Title: NCU09118 DNA topoisomerase I, Neurospora crassa

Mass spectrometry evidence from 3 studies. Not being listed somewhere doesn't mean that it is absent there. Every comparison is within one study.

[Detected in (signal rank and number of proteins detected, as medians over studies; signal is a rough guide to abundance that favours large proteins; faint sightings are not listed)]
• mycelium — #890 of 3600 (1 study)
• conidia — #960 of 3600 (1 study)
• cultured cells — #1000 of 3200 (2 studies, 950 to 1100)